Streptomyces coelicolor gpsA Glycerol-3-phosphate dehydrogenase [NAD(P)+]

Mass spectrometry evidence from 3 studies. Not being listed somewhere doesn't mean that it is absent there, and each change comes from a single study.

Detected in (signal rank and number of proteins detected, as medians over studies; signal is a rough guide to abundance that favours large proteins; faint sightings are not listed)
cultured cells: rank 1300 of 1900 (2 studies, 1200 to 1300)

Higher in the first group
Streptomyces coelicolor colonies grown on SFM agar | strain 2H1I vs wild type | quantified only in 2H1I (n=3)
Streptomyces coelicolor colonies grown on SFM agar | strain 9H1A vs wild type | quantified only in 9H1A (n=3)
Streptomyces coelicolor colonies grown on SFM agar | strain 9H1B vs wild type | quantified only in 9H1B (n=3)